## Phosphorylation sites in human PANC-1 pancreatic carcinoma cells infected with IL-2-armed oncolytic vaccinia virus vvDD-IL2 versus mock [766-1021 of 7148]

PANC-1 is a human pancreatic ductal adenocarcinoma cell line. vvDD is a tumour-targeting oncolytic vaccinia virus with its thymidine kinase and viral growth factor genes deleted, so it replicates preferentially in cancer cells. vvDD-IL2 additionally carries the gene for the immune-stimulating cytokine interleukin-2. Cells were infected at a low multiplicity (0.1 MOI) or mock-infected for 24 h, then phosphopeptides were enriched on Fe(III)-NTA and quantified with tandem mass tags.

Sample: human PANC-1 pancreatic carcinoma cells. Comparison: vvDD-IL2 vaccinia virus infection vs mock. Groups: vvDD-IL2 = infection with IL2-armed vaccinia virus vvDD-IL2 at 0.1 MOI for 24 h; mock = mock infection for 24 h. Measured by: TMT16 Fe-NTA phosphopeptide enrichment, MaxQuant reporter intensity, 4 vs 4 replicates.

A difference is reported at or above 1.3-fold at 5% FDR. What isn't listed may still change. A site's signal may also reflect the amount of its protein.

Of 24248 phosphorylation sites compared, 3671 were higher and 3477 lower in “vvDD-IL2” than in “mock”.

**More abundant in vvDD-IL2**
BACH1 S364 (Transcription regulator protein BACH1) [O14867]: 3.4×, 4/4 agree; MTDH S565 (Protein LYRIC) [Q86UE4]: 3.4×, 4/4 agree; NES S578 (Nestin) [P48681]: 3.4×, 4/4 agree; COPA S824 (Coatomer subunit alpha) [P53621]: 3.4×, 4/4 agree; STAMBP S243 (STAM-binding protein) [O95630]: 3.4×, 4/4 agree; RPS28 T38 (Small ribosomal subunit protein eS28) [P62857]: 3.4×, 4/4 agree; HSD17B4 S617 (Peroxisomal multifunctional enzyme type 2) [P51659]: 3.4×, 4/4 agree; HNRNPA2B1 S212 (Heterogeneous nuclear ribonucleoproteins A2/B1) [P22626]: 3.4×, 4/4 agree; EPB41L2 S513 (Band 4.1-like protein 2) [O43491]: 3.4×, 4/4 agree; AKAP8 S199 (A-kinase anchor protein 8) [O43823]: 3.4×, 4/4 agree; KTI12 S184 (Protein KTI12 homolog) [Q96EK9]: 3.4×, 4/4 agree; NES T693 (Nestin) [P48681]: 3.4×, 4/4 agree; UPF3B S33 (Regulator of nonsense transcripts 3B) [Q9BZI7]: 3.4×, 4/4 agree; OPG138 S171 (25 kDa core protein OPG138) [Q80HV7] from Vaccinia virus: 3.4×, 4/4 agree; MYEF2 S483 (Myelin expression factor 2) [Q9P2K5]: 3.4×, 4/4 agree; MORC2 S739 (ATPase MORC2) [Q9Y6X9]: 3.3×, 4/4 agree; ENSA S2 (Alpha-endosulfine) [O43768]: 3.3×, 4/4 agree; ITPRID2 S806 (Protein ITPRID2) [P28290]: 3.3×, 4/4 agree; EIF2AK2 T446 (Interferon-induced, double-stranded RNA-activated protein kinase) [P19525]: 3.3×, 4/4 agree; MED13L S2083 (Mediator of RNA polymerase II transcription subunit 13-like) [Q71F56]: 3.3×, 4/4 agree; CALU Y47 (Calumenin) [O43852]: 3.3×, 4/4 agree; CTTN S155 (Src substrate cortactin) [Q14247]: 3.3×, 4/4 agree; NUP93 S770 (Nuclear pore complex protein Nup93) [Q8N1F7]: 3.3×, 4/4 agree; DCK S15 (Deoxycytidine kinase) [P27707]: 3.3×, 4/4 agree; CAST S440 (Calpastatin) [P20810]: 3.3×, 4/4 agree; MAP4K3 S663 (Mitogen-activated protein kinase kinase kinase kinase 3) [Q8IVH8]: 3.3×, 4/4 agree; HIRA S573 (Protein HIRA) [P54198]: 3.3×, 4/4 agree.
WASHC2A S836 (WASH complex subunit 2A) [Q641Q2]: 3.3×, 4/4 agree; OPG147 S76 (Virion membrane protein OPG147) [P68712] from Vaccinia virus: 3.3×, 4/4 agree; SPCS2 S11 (Signal peptidase complex subunit 2) [Q15005]: 3.3×, 4/4 agree; TRIO S1814 (Triple functional domain protein) [O75962]: 3.3×, 4/4 agree; PITPNM1 S1235 and/or S1242 (Membrane-associated phosphatidylinositol transfer protein 1) [O00562]: 3.3×, 4/4 agree; ADRM1 S19 (Proteasomal ubiquitin receptor ADRM1) [Q16186]: 3.3×, 4/4 agree; CHD4 S1308 (Chromodomain-helicase-DNA-binding protein 4) [Q14839]: 3.3×, 4/4 agree; ARHGEF35 S340 (Rho guanine nucleotide exchange factor 35) [A5YM69]: 3.3×, 4/4 agree; OPG110 T11 (Late transcription elongation factor OPG110) [P07242] from Vaccinia virus: 3.3×, 4/4 agree; SERBP1 S219 (SERPINE1 mRNA-binding protein 1) [Q8NC51]: 3.3×, 4/4 agree; WRNIP1 S131 (ATPase WRNIP1) [Q96S55]: 3.2×, 4/4 agree; EIF3C S205 (Eukaryotic translation initiation factor 3 subunit C) [Q99613]: 3.2×, 4/4 agree; SPCS2 S24 (Signal peptidase complex subunit 2) [Q15005]: 3.2×, 4/4 agree; OPG161 S15 (Protein OPG161) [P68617] from Vaccinia virus: 3.2×, 4/4 agree; SH3KBP1 S447 (SH3 domain-containing kinase-binding protein 1) [Q96B97]: 3.2×, 4/4 agree; BIRC6 S654 (Dual E2 ubiquitin-conjugating enzyme/E3 ubiquitin-protein ligase BIRC6) [Q9NR09]: 3.2×, 4/4 agree; AHNAK S3426 (Neuroblast differentiation-associated protein AHNAK) [Q09666]: 3.2×, 4/4 agree; TOP2B T1422 (DNA topoisomerase 2-beta) [Q02880]: 3.2×, 4/4 agree; OPG074 S338 (Protein OPG074) [Q80HX1] from Vaccinia virus: 3.2×, 4/4 agree; USP10 S556 (Ubiquitin carboxyl-terminal hydrolase 10) [Q14694]: 3.2×, 4/4 agree; MAP1B S1156 (Microtubule-associated protein 1B) [P46821]: 3.2×, 4/4 agree; TTF2 S868 (Transcription termination factor 2) [Q9UNY4]: 3.2×, 4/4 agree; RCSD1 S333 (CapZ-interacting protein) [Q6JBY9]: 3.2×, 4/4 agree; DDX23 S143 (Probable ATP-dependent RNA helicase DDX23) [Q9BUQ8]: 3.2×, 4/4 agree; STAU2 S395 (Double-stranded RNA-binding protein Staufen homolog 2) [Q9NUL3]: 3.2×, 4/4 agree; AHNAK2 S5785 (Protein AHNAK2) [Q8IVF2]: 3.2×, 4/4 agree; PARD3 S667 (Partitioning defective 3 homolog) [Q8TEW0]: 3.2×, 4/4 agree.
EIF5B S121 (Eukaryotic translation initiation factor 5B) [O60841]: 3.2×, 4/4 agree; SEC22B S174 (Vesicle-trafficking protein SEC22b) [O75396]: 3.2×, 4/4 agree; EIF4B T540 (Eukaryotic translation initiation factor 4B) [P23588]: 3.2×, 4/4 agree; PTPN21 S861 (Tyrosine-protein phosphatase non-receptor type 21) [Q16825]: 3.2×, 4/4 agree; LZIC S173 (Protein LZIC) [Q8WZA0]: 3.2×, 4/4 agree; OPG136 S743 (Major core protein OPG136 precursor) [P16715] from Vaccinia virus: 3.2×, 4/4 agree; MTDH S323 (Metadherin) [Q86UE4]: 3.2×, 4/4 agree; TOR1AIP2 S13 (Torsin-1A-interacting protein 2) [Q8NFQ8]: 3.2×, 4/4 agree; MYH9 S1713 (Myosin-9) [P35579]: 3.2×, 4/4 agree; OPG110 T139 (Late transcription elongation factor OPG110) [P07242] from Vaccinia virus: 3.2×, 4/4 agree; TRIM24 S1042 (Transcription intermediary factor 1-alpha) [O15164]: 3.2×, 4/4 agree; NOTCH2 S1722 (Neurogenic locus notch homolog protein 2) [Q04721]: 3.2×, 4/4 agree; EIF3G S189 (Eukaryotic translation initiation factor 3 subunit G) [O75821]: 3.2×, 4/4 agree; TFG S152 (Protein TFG) [Q92734]: 3.2×, 4/4 agree; NES S820 (Nestin) [P48681]: 3.2×, 4/4 agree; PML S480 (Protein PML) [P29590]: 3.2×, 4/4 agree; MTDH S478 (Protein LYRIC) [Q86UE4]: 3.1×, 4/4 agree; SQSTM1 S229 (Sequestosome-1) [Q13501]: 3.1×, 4/4 agree; NUFIP2 S159 (FMR1-interacting protein NUFIP2) [Q7Z417]: 3.1×, 4/4 agree; OPG164 S52 (Protein OPG164) [P68619] from Vaccinia virus: 3.1×, 4/4 agree; MKRN2 S96 (Probable E3 ubiquitin-protein ligase makorin-2) [Q9H000]: 3.1×, 4/4 agree; OPG131 T50 (DNA-directed RNA polymerase 19 kDa subunit) [P68611] from Vaccinia virus: 3.1×, 4/4 agree; FYCO1 S609 (FYVE and coiled-coil domain-containing protein 1) [Q9BQS8]: 3.1×, 4/4 agree; RBMXL1 S323 (RNA binding motif protein, X-linked-like-1) [Q96E39]: 3.1×, 4/4 agree; PARD3 S1312 (Partitioning defective 3 homolog) [Q8TEW0]: 3.1×, 4/4 agree; VACWR085 S305 (Assembly protein G7) [P68716] from Vaccinia virus: 3.1×, 4/4 agree; NES S790 (Nestin) [P48681]: 3.1×, 4/4 agree.
G3BP1 S230 (Ras GTPase-activating protein-binding protein 1) [Q13283]: 3.1×, 4/4 agree; DMXL2 S434 (DmX-like protein 2) [Q8TDJ6]: 3.1×, 4/4 agree; AGRN S676 (Agrin) [O00468]: 3.1×, 4/4 agree; OPG144 T194 and/or T200 (Virion membrane protein OPG144 precursor) [P68593] from Vaccinia virus: 3.1×, 4/4 agree; MAP4K4 S844 (Mitogen-activated protein kinase kinase kinase kinase 4) [O95819]: 3.1×, 4/4 agree; EIF5B S66 (Eukaryotic translation initiation factor 5B) [O60841]: 3.1×, 4/4 agree; EIF5B S575 (Eukaryotic translation initiation factor 5B) [O60841]: 3.1×, 4/4 agree; LUC7L3 T429 (Luc7-like protein 3) [O95232]: 3.1×, 4/4 agree; G3BP2 S319 (Ras GTPase-activating protein-binding protein 2) [Q9UN86]: 3.1×, 4/4 agree; RRBP1 T197 (Ribosome-binding protein 1) [Q9P2E9]: 3.1×, 4/4 agree; AASDHPPT S258 (L-aminoadipate-semialdehyde dehydrogenase-phosphopantetheinyl transferase) [Q9NRN7]: 3.1×, 4/4 agree; MAP1B S1486 (Microtubule-associated protein 1B) [P46821]: 3.1×, 4/4 agree; ASPH S13 (Aspartyl/asparaginyl beta-hydroxylase) [Q12797]: 3.1×, 4/4 agree; MTDH S298 (Protein LYRIC) [Q86UE4]: 3.1×, 4/4 agree; SPTBN1 S1447 (Spectrin beta chain, non-erythrocytic 1) [Q01082]: 3.1×, 4/4 agree; MTDH S534 (Protein LYRIC) [Q86UE4]: 3.1×, 4/4 agree; OPG188 S218 (Poxin) [Q01225] from Vaccinia virus: 3.1×, 4/4 agree; ATF7 T326 (Cyclic AMP-dependent transcription factor ATF-7) [P17544]: 3.1×, 4/4 agree; CCDC91 S140 (Coiled-coil domain-containing protein 91) [Q7Z6B0]: 3.1×, 4/4 agree; NEMF S805 (Ribosome quality control complex subunit NEMF) [O60524]: 3.1×, 4/4 agree; GEN1 S512 (Flap endonuclease GEN homolog 1) [Q17RS7]: 3.1×, 4/4 agree; SMARCC2 S553 (SWI/SNF complex subunit SMARCC2) [Q8TAQ2]: 3.1×, 4/4 agree; UPF2 S1129 (Regulator of nonsense transcripts 2) [Q9HAU5]: 3.1×, 4/4 agree; RNF181 S70 (E3 ubiquitin-protein ligase RNF181) [Q9P0P0]: 3×, 4/4 agree; ZNF598 S364 (E3 ubiquitin-protein ligase ZNF598) [Q86UK7]: 3×, 4/4 agree; OXSR1 S422 (Serine/threonine-protein kinase OSR1) [O95747]: 3×, 4/4 agree; CREB1 S128 (Cyclic AMP-responsive element-binding protein 1) [P16220]: 3×, 4/4 agree.
RRBP1 T196 (Ribosome-binding protein 1) [Q9P2E9]: 3×, 4/4 agree; DDX1 S700 (ATP-dependent RNA helicase DDX1) [Q92499]: 3×, 4/4 agree; NAA10 S190 (N-alpha-acetyltransferase 10) [P41227]: 3×, 4/4 agree; EMC7 S231 (Endoplasmic reticulum membrane protein complex subunit 7) [Q9NPA0]: 3×, 4/4 agree; CALU S44 (Calumenin) [O43852]: 3×, 4/4 agree; TMEM230 T25 (Transmembrane protein 230) [Q96A57]: 3×, 4/4 agree; BIRC6 S4848 (Dual E2 ubiquitin-conjugating enzyme/E3 ubiquitin-protein ligase BIRC6) [Q9NR09]: 3×, 4/4 agree; HMGA1 S44 (High mobility group protein HMG-I/HMG-Y) [P17096]: 3×, 4/4 agree; NUMA1 S395 (Nuclear mitotic apparatus protein 1) [Q14980]: 3×, 4/4 agree; BAG2 S18 (BAG family molecular chaperone regulator 2) [O95816]: 3×, 4/4 agree; MYH9 S1290 (Myosin-9) [P35579]: 3×, 4/4 agree; OPG130 T16 (39kDa core protein OPG130) [P29191] from Vaccinia virus: 3×, 4/4 agree; OPG137 S104 (Protein OPG137) [Q80HV8] from Vaccinia virus: 3×, 4/4 agree; BAIAP2L1 S354 (BAR/IMD domain-containing adapter protein 2-like 1) [Q9UHR4]: 3×, 4/4 agree; VACWR173 S29 (Protein A47) [P26673] from Vaccinia virus: 3×, 4/4 agree; EIF4G2 S62 (Eukaryotic translation initiation factor 4 gamma 2) [P78344]: 3×, 4/4 agree; PRKCI S242 (Protein kinase C iota type) [P41743]: 3×, 4/4 agree; TNKS1BP1 S1004 (182 kDa tankyrase-1-binding protein) [Q9C0C2]: 3×, 4/4 agree; SRP68 S16 (Signal recognition particle subunit SRP68) [Q9UHB9]: 3×, 4/4 agree; LIG3 S889 (DNA ligase 3) [P49916]: 3×, 4/4 agree.

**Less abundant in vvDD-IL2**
U2SURP T5 (U2 snRNP-associated SURP motif-containing protein) [O15042]: 2.1×, 4/4 agree; SH3PXD2A T256 (SH3 and PX domain-containing protein 2A) [Q5TCZ1]: 2.1×, 4/4 agree; ESF1 S134 (ESF1 homolog) [Q9H501]: 2.1×, 4/4 agree; OTUD4 S545 (OTU domain-containing protein 4) [Q01804]: 2.1×, 4/4 agree; POM121 S108 (Nuclear envelope pore membrane protein POM 121) [Q96HA1]: 2.1×, 4/4 agree; MAP4 T942 (Microtubule-associated protein) [P27816]: 2×, 4/4 agree; FRMD6 S375 (FERM domain-containing protein 6) [Q96NE9]: 2×, 4/4 agree; RB1 S816 (Retinoblastoma-associated protein) [P06400]: 2×, 4/4 agree; SPAG5 S12 (Sperm-associated antigen 5) [Q96R06]: 2×, 4/4 agree; POLDIP3 T140 (Polymerase delta-interacting protein 3) [Q9BY77]: 2×, 4/4 agree; ZNF318 S1896 (Zinc finger protein 318) [Q5VUA4]: 2×, 4/4 agree; PPFIA1 S708 (Liprin-alpha-1) [Q13136]: 2×, 4/4 agree; EXOC1 S470 (Exocyst complex component 1) [Q9NV70]: 2×, 4/4 agree.
SMTN S729 (Smoothelin) [P53814]: 2×, 4/4 agree; SRFBP1 T221 (Serum response factor-binding protein 1) [Q8NEF9]: 2×, 4/4 agree; MKI67 S621 (Proliferation marker protein Ki-67) [P46013]: 2×, 4/4 agree; GEMIN5 S757 (Gem-associated protein 5) [Q8TEQ6]: 2×, 4/4 agree; PRPF6 T275 (Pre-mRNA-processing factor 6) [O94906]: 2×, 4/4 agree; KIF20B S1757 (Kinesin-like protein KIF20B) [Q96Q89]: 2×, 4/4 agree; CDC42EP1 S350 (Cdc42 effector protein 1) [Q00587]: 2×, 4/4 agree; MYBL1 S619 (Myb-related protein A) [P10243]: 2×, 4/4 agree; AHNAK S5739 (Neuroblast differentiation-associated protein AHNAK) [Q09666]: 2×, 4/4 agree; E2F8 S71 (Transcription factor E2F8) [A0AVK6]: 2×, 4/4 agree; MARCKSL1 S36 (MARCKS-related protein) [P49006]: 2×, 4/4 agree; LRBA S1100 (Lipopolysaccharide-responsive and beige-like anchor protein) [P50851]: 2×, 4/4 agree; FOXK1 S223 (Forkhead box protein K1) [P85037]: 2×, 4/4 agree.
TCOF1 T1358 (Treacle protein) [Q13428]: 2×, 4/4 agree; LUZP1 S932 (Leucine zipper protein 1) [Q86V48]: 2×, 4/4 agree; MYBBP1A S1290 (Myb-binding protein 1A) [Q9BQG0]: 2×, 4/4 agree; UBE4B S803 (Ubiquitin conjugation factor E4 B) [O95155]: 2×, 4/4 agree; MAP4 S941 (Microtubule-associated protein) [P27816]: 2×, 4/4 agree; DNTTIP2 S117 (Deoxynucleotidyltransferase terminal-interacting protein 2) [Q5QJE6]: 2×, 4/4 agree; SORBS3 S373 (Vinexin) [O60504]: 2×, 4/4 agree; KLF6 S192 (Krueppel-like factor 6) [Q99612]: 2×, 4/4 agree; TPX2 T72 (Targeting protein for Xklp2) [Q9ULW0]: 2×, 4/4 agree; SIK3 T221 (Serine/threonine-protein kinase SIK3) [Q9Y2K2]: 2×, 4/4 agree; CDC20 T157 and/or S160 (Cell division cycle protein 20 homolog) [Q12834]: 2×, 4/4 agree; RANBP2 S2526 (E3 SUMO-protein ligase RanBP2) [P49792]: 2×, 4/4 agree; JARID2 T247 (Protein Jumonji) [Q92833]: 2×, 4/4 agree.
EEF2 T435 (Elongation factor 2) [P13639]: 2×, 4/4 agree; SLC20A1 S288 (Sodium-dependent phosphate transporter 1) [Q8WUM9]: 2×, 4/4 agree; RIF1 S2196 (Telomere-associated protein RIF1) [Q5UIP0]: 2×, 4/4 agree; GATA2 T188 (Endothelial transcription factor GATA-2) [P23769]: 2×, 4/4 agree; H1-5 S173 (Histone H1.5) [P16401]: 2×, 4/4 agree; ORC1 S273 (Origin recognition complex subunit 1) [Q13415]: 2×, 4/4 agree; FLYWCH1 S261 (FLYWCH-type zinc finger-containing protein 1) [Q4VC44]: 2×, 4/4 agree; ANLN T364 (Anillin) [Q9NQW6]: 2×, 4/4 agree; ZNF687 S374 (Zinc finger protein 687) [Q8N1G0]: 2×, 4/4 agree; PCBP2 S189 (Poly(rC)-binding protein 2) [Q15366]: 2×, 4/4 agree; GPSM2 S408 (G-protein-signaling modulator 2) [P81274]: 2×, 4/4 agree; CCDC88A S1820 (Girdin) [Q3V6T2]: 2×, 4/4 agree; ZC3H14 S301 (Zinc finger CCCH domain-containing protein 14) [Q6PJT7]: 2×, 4/4 agree.
RBM17 S169 (Splicing factor 45) [Q96I25]: 2×, 4/4 agree; KIF4A S1186 (Chromosome-associated kinesin KIF4A) [O95239]: 2×, 4/4 agree; UFD1 S247 (Ubiquitin recognition factor in ER-associated degradation protein 1) [Q92890]: 2×, 4/4 agree; EIF4ENIF1 S115 (Eukaryotic translation initiation factor 4E transporter) [Q9NRA8]: 2×, 4/4 agree; ATAD5 S86 (ATPase family AAA domain-containing protein 5) [Q96QE3]: 2×, 4/4 agree; CBX6 S280 (Chromobox protein homolog 6) [O95503]: 2×, 4/4 agree; ABLIM1 S540 (Actin-binding LIM protein 1) [O14639]: 2×, 4/4 agree; NOLC1 S271 and/or S272 (Nucleolar and coiled-body phosphoprotein 1) [Q14978]: 2×, 4/4 agree; TPR T1649 (Nucleoprotein TPR) [P12270]: 2×, 4/4 agree; BCL6 S333 (B-cell lymphoma 6 protein) [P41182]: 2×, 4/4 agree; ARHGAP12 S103 (Rho GTPase-activating protein 12) [Q8IWW6]: 2×, 4/4 agree; MTCL2 S1255 (Microtubule cross-linking factor 2) [O94964]: 2×, 4/4 agree; LAYN S299 (Layilin) [Q6UX15]: 2×, 4/4 agree.
POM121C S477 (Nuclear envelope pore membrane protein POM 121C) [A8CG34]: 2×, 4/4 agree; MYBL1 T522 (Myb-related protein A) [P10243]: 2×, 4/4 agree; TRIO S2440 (Triple functional domain protein) [O75962]: 2×, 4/4 agree; PPARGC1B S384 (Peroxisome proliferator-activated receptor gamma coactivator 1-beta) [Q86YN6]: 2×, 4/4 agree; SCRIB S504 (Protein scribble homolog) [A0A0G2JPP5]: 2×, 4/4 agree; SCYL2 S677 (SCY1-like protein 2) [Q6P3W7]: 2×, 4/4 agree; BMP2K S826 (BMP-2-inducible protein kinase) [Q9NSY1]: 2×, 4/4 agree; FKBP15 T61 (FK506-binding protein 15) [Q5T1M5]: 2×, 4/4 agree; EEPD1 T143 (Endonuclease/exonuclease/phosphatase family domain-containing protein 1) [Q7L9B9]: 2×, 4/4 agree; CENPF S1324 (Centromere protein F) [P49454]: 2×, 4/4 agree; FLNA S1533 (Filamin-A) [P21333]: 2×, 4/4 agree; PHF3 S1975 (PHD finger protein 3) [Q92576]: 2×, 4/4 agree; AHNAK2 S1172 (Protein AHNAK2) [Q8IVF2]: 2×, 4/4 agree.
HMOX1 T252 (Heme oxygenase 1) [P09601]: 2×, 4/4 agree; CDK7 T170 (Cyclin-dependent kinase 7) [P50613]: 2×, 4/4 agree; MAP1B T1282 (Microtubule-associated protein 1B) [P46821]: 2×, 4/4 agree; ANLN S449 (Anillin) [Q9NQW6]: 2×, 4/4 agree; BAHCC1 S2248 (BAH and coiled-coil domain-containing protein 1) [Q9P281]: 2×, 4/4 agree; ANKLE2 S914 (Ankyrin repeat and LEM domain-containing protein 2) [Q86XL3]: 2×, 4/4 agree; SH3KBP1 T254 (SH3 domain-containing kinase-binding protein 1) [Q96B97]: 2×, 4/4 agree; TPX2 S293 (Targeting protein for Xklp2) [Q9ULW0]: 2×, 4/4 agree; FRMD4A S711 (FERM domain-containing protein 4A) [Q9P2Q2]: 2×, 4/4 agree; USP1 S327 (Ubiquitin carboxyl-terminal hydrolase 1) [O94782]: 2×, 4/4 agree; ZNF609 S1285 (Zinc finger protein 609) [O15014]: 2×, 4/4 agree; WDR62 S1144 (WD repeat-containing protein 62) [O43379]: 2×, 4/4 agree; MAP4 S787 (Microtubule-associated protein) [P27816]: 2×, 4/4 agree.
HAPSTR1 S266 (HUWE1-associated protein modifying stress responses 1) [Q14CZ0]: 2×, 4/4 agree; ZFP36L2 S490 (mRNA decay activator protein ZFP36L2) [P47974]: 2×, 4/4 agree; BCL9L S926 (B-cell CLL/lymphoma 9-like protein) [Q86UU0]: 2×, 4/4 agree; DCAF1 S255 (DDB1- and CUL4-associated factor 1) [Q9Y4B6]: 2×, 4/4 agree; AHNAK S5746 (Neuroblast differentiation-associated protein AHNAK) [Q09666]: 2×, 4/4 agree; CLIP1 S200 (CAP-Gly domain-containing linker protein 1) [P30622]: 2×, 4/4 agree; DNAJB14 S60 (DnaJ homolog subfamily B member 14) [Q8TBM8]: 2×, 4/4 agree; ESCO2 S75 (N-acetyltransferase ESCO2) [Q56NI9]: 2×, 4/4 agree; RICTOR S1591 (Rapamycin-insensitive companion of mTOR) [Q6R327]: 2×, 4/4 agree; MICAL3 S649 ([F-actin]-monooxygenase MICAL3) [Q7RTP6]: 2×, 4/4 agree; MGA S1195 (MAX gene-associated protein) [Q8IWI9]: 2×, 4/4 agree; CDCA8 T204 (Borealin) [Q53HL2]: 2×, 4/4 agree; HABP4 T121 (Intracellular hyaluronan-binding protein 4) [Q5JVS0]: 2×, 4/4 agree.
CDR2 S145 (Cerebellar degeneration-related protein 2) [Q01850]: 2×, 4/4 agree; DCTN6 T186 (Dynactin subunit 6) [O00399]: 2×, 4/4 agree; FLNB S1916 (Filamin-B) [O75369]: 2×, 4/4 agree; TPX2 S292 (Targeting protein for Xklp2) [Q9ULW0]: 2×, 4/4 agree; C5orf24 S121 (UPF0461 protein C5orf24) [Q7Z6I8]: 2×, 4/4 agree; BAIAP2 S454 (BAR/IMD domain-containing adapter protein 2) [Q9UQB8]: 2×, 4/4 agree; KIAA1671 S1506 (Uncharacterized protein KIAA1671) [Q9BY89]: 2×, 4/4 agree; KAT7 S64 (Histone acetyltransferase KAT7) [O95251]: 2×, 4/4 agree; RPS6KC1 S528 (Ribosomal protein S6 kinase delta-1) [Q96S38]: 2×, 4/4 agree; PPM1H T113 (Protein phosphatase 1H) [Q9ULR3]: 2×, 4/4 agree; KLF13 S162 (KLF transcription factor 13) [Q9Y2Y9]: 2×, 4/4 agree; STK26 T178 (Serine/threonine-protein kinase 26) [Q9P289]: 2×, 4/4 agree; HSP90AB1 S532 (Heat shock protein HSP 90-beta) [P08238]: 2×, 4/4 agree.
SRRM2 S1562 (Serine/arginine repetitive matrix protein 2) [Q9UQ35]: 2×, 4/4 agree; MMS19 S1030 (MMS19 nucleotide excision repair protein homolog) [Q96T76]: 2×, 4/4 agree; KMT2A T2525 (Histone-lysine N-methyltransferase 2A) [Q03164]: 2×, 4/4 agree; USP36 S513 (Ubiquitin carboxyl-terminal hydrolase 36) [Q9P275]: 2×, 4/4 agree; SLC9A7 S695 (Sodium/hydrogen exchanger) [Q96T83]: 2×, 4/4 agree; KRT18 S7 (Keratin, type I cytoskeletal 18) [P05783]: 2×, 4/4 agree; ITPRID2 S665 (Protein ITPRID2) [P28290]: 2×, 4/4 agree; H1-3 T18 (Histone H1.3) [P16402]: 2×, 4/4 agree; METTL16 S329 (RNA N(6)-adenosine-methyltransferase METTL16) [Q86W50]: 2×, 4/4 agree; CTR9 S1099 (RNA polymerase-associated protein CTR9 homolog) [Q6PD62]: 2×, 4/4 agree; CDK7 S161 (Cyclin-dependent kinase 7) [P50613]: 2×, 4/4 agree.